# Drosophila melanogaster C11.1, isoform A (c11.1)

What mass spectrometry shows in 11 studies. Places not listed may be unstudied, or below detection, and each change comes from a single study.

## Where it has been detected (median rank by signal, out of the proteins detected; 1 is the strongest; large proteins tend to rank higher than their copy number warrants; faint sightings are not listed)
- S2R+ cells | #320 of 4200 (1 study)
- prepupa | #930 of 6900 (1 study)
- midgut | #670 of 1900 (2 studies, 230 to 1100)
- head | #1300 of 5300 (3 studies, 960 to 1700)
- testis | #2100 of 5700 (1 study)
- larva | #2200 of 5100 (2 studies, 1000 to 3300)

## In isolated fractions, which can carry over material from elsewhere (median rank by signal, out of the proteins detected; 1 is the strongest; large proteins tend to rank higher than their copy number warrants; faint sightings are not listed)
- S2 cells, lipid droplets | #920 of 4100 (1 study)

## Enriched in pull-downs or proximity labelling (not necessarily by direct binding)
- active TurboID-Rab2 Q65L vs inactive TurboID-Rab2 S20N [streptavidin pull-downs of biotinylated proteins from flies with pan-neuronal expression of TurboID-Rab2]: 5.8-fold (n=4)